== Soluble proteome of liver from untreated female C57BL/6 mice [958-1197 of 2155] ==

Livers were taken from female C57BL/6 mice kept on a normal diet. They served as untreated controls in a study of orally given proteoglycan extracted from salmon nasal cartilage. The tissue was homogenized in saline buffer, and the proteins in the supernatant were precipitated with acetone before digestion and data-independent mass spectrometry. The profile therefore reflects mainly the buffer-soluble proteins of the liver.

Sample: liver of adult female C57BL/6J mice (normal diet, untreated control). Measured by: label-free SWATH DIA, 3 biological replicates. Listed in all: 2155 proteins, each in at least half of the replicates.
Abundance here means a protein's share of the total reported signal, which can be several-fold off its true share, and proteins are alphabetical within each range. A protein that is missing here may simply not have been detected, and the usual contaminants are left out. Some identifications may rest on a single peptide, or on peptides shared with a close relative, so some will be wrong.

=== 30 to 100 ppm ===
A1bg; Acin1; Acnat1; Acot3; Acot8; Actr1a; Actr2; Actr3; Adrm1.
Afm; Aif1; Aimp1; Akt1s1; Amt; Anxa3; Anxa4; Apoa2; Apoc1.
Apoh; Arf6; Arpc2; Arpc3; Arrb1; Aspdh; Atp6v1g1; Atxn2l; Bcam.
Bccip; Bclaf1; Bub3; Ca2; Caprin1; Capza2; Cars1; Ccdc9; Cct4.
Cct6a; Cd2ap; Cdc37; Cdca3; Chchd4; Chchd5; Chchd7; Chil3; Chmp1a.
Chmp1b2; Chmp5; Chordc1; Cmc2; Col18a1; Col1a1; Col4a2; Cotl1; Cox6c.
Cox7c; Cpb2; Cpne1; Crp; Ctsa; Dap; Dhrs4; Dmgdh; Dnajc3.
Dnlz; Dpy30; Dynlt3; Echdc3; Eci2; Eea1; Eif2a; Eif3i; Eif3j1/Eif3j2.
Eif4g1; Eif5b; Epdr1; Ephx2; Erh; Erp44; Exosc6; Exosc7; F10.
Fabp3; FAM120A; Fdx2; Fhit; Fn1; Fxn; Gar1; Ggact; Gla.
Gmppb; Gmps; Gphn; Grpel1; Gyg1; H1-5; Hamp; Hcls1; Hdgfl2.
Hmga1; Hnrnpdl; Hnrnpf; Hnrnpl; Hnrnpul1; Hrg; Hsp90ab1; Hsp90b1; Hykk.
Ide; Ifi30; Igfals; Ighg2b; Ighv1-62-3/Ighv1-72; Impdh1; Itih3; Ivd; Kgd4.
Khsrp; Larp1; Lcp1; Ldhd; Lgalsl; Lima1; Lmna; Lpp; Lsm1.
Lzic; Metap2; Mgst1; Mmab; Mocs1; Mrpl11; Mrpl19; Mrpl49; Mrpl53.
Mrps28; Mthfd1; Mthfs; Mtres1; Mttp; Mycbp; Naxd; Ndufa2; Nfu1.
Ngp; Ninl; Nipsnap1; Nme3; Nras; Nt5dc3; Nudt7; Ociad1; Ig heavy chain V region AC38 205.12 (P06330).
Pccb; Pdia4; Pdia6; Pdlim5; Pfdn5; Pgrmc1; Phf19; Phpt1; Phyh.
Pik3c3; Pitpnb; Plg; Pnlip; Poldip2; Ppat; Ppid; Ppih; Ppp3ca.
Ppp4c; Ppp5c; Ppp6c; Pqbp1; Prps2; Prpsap2; Psmc1; Psmc2; Psmc3.
Ptbp1; Ptgr2; Purb; Rab18; Rab6a; Rad23a; Rbbp4; Rcsd1; Rnase4.
Rnf181; Rpia; Rpl14; Rpl15; Rpl27a; Rpl36a; Rpl9; Rps15; Rps17.
Rps2; Rps8; Safb; Sar1a; Sec31a; Septin9; Serpina1d; Shfl; Shmt2.
Slc25a5; Slc38a3; Smpdl3a; Snrpc; Snx3; Sorbs1; Sorbs2; Spryd4; Srsf4.
Tars1; Tbcb; Thbs1; Thnsl2; Thrap3; Tpd52l2; Tra2a; Trap1; Triap1.
Tsc22d1; Tubb2a; Tusc2; Txndc9; U2af2; Uap1; Ubap2l; Ubl5; Uqcrc2.
Urad; Vps26a; Wbp2; Wdr13; Ywhab; Zpr1.